**VMA10 (V-type proton ATPase subunit G), Saccharomyces cerevisiae**

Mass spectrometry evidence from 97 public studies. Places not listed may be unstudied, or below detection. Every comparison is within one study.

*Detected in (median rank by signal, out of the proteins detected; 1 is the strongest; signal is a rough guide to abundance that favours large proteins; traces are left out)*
- cultured cells; rank 410 of 2900 (87 studies, middle half 300 to 600)
- colonies; rank 450 of 2500 (1 study)
- meiotic cells; rank 640 of 2600 (1 study)
- yeast bread (Triticum aestivum with Saccharomyces cerevisiae); rank 760 of 1400 (1 study)

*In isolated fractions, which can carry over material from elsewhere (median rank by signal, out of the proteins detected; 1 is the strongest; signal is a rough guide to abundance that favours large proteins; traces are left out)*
- cultured cells, vacuoles; rank 16 of 2000 (2 studies, 15 to 16)
- cultured cells, 6,000 g pellet; rank 400 of 4000 (1 study)
- cultured cells, cytosol; rank 330 of 2600 (1 study)
- cultured cells, soluble fraction; rank 310 of 1900 (2 studies, 290 to 340)
- cultured cells, nucleus; rank 430 of 3300 (1 study)
- cultured cells, 12,000 g pellet; rank 470 of 3600 (1 study)
- cultured cells, 24,000 g pellet; rank 600 of 3400 (1 study)
- cultured cells, 1,000 g pellet; rank 660 of 3900 (1 study)
- cultured cells, 3,000 g pellet; rank 660 of 3900 (1 study)
- cultured cells, mitochondria; rank 780 of 4100 (1 study)
- cultured cells, 78,000 g pellet; rank 710 of 2800 (1 study)
- cultured cells, insoluble fraction; rank 740 of 2800 (1 study)

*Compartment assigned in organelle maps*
- vacuole; yeast cells

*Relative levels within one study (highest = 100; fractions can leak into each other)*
- fractions of cultured cells: whole 100, crude membranes 24, carbonate-washed membranes 7, ER membranes, Rtn1 immunoisolation 4
- fractions of cultured cells: cytosol 100, 6,000 g pellet 88, 3,000 g pellet 61, 12,000 g pellet 59, down to 78,000 g pellet 24

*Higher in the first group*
- Zeocin vs untreated, in wild-type cells — chromatin fraction of alpha-factor G1-arrested Saccharomyces cerevisiae cells — 1.5× (n=3)
- desiccated and rehydrated soluble fraction vs total lysate — clarified lysate of Saccharomyces cerevisiae BY4742 cells from log-phase culture — 2× (n=3)

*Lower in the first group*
- 42 °C for 60 min vs 25 °C, Hsf1-depleted Msn2/4-deleted cells — Saccharomyces cerevisiae cells — 2.9× (n=3)
- 37 °C for 60 min vs 25 °C, Hsf1-depleted Msn2/4-deleted cells — Saccharomyces cerevisiae cells — 1.5× (n=3)
- 42 °C for 30 min vs 25 °C, control strain — Saccharomyces cerevisiae anchor-away strain cells — 1.6× (n=3)
- ethanol vs glucose as carbon source, wild type — Saccharomyces cerevisiae cells — 2× (n=4)

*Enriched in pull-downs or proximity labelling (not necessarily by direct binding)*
- DestniID-Odc1 proximity labeling vs empty-vector control — streptavidin pull-downs of desthiobiotin-labeled proteins from Saccharomyces cerevisiae cells — quantified only in DestniID-Odc1 (n=3)

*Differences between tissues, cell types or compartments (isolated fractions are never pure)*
- Elo3-isolated ER membranes vs whole cell lysate — Saccharomyces cerevisiae cells expressing Elo3 bait grown in SCD complete medium — 9× lower (n=3)
- Rtn1-isolated ER membranes vs whole cell lysate — Saccharomyces cerevisiae cells expressing Rtn1 bait grown in SCD complete medium — 11× lower (n=3)